Title: Toxoplasma gondii TGGT1_266640 (putative Acetyl-coenzyme A synthetase 2)

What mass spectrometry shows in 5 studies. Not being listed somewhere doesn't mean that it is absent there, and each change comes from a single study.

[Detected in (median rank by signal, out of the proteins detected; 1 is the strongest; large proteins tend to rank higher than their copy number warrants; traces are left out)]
cultured cells | #110 of 2600 (1 study)
tachyzoites | #180 of 4400 (3 studies, 76 to 190)

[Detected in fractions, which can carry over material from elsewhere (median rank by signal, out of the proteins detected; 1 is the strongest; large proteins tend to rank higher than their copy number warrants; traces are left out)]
tachyzoites, secreted proteins | #160 of 610 (1 study)

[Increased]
iron depletion (deferoxamine) vs control — Toxoplasma gondii GT1 tachyzoites purified from infected human foreskin fibroblast cultures — 1.9x (n=3)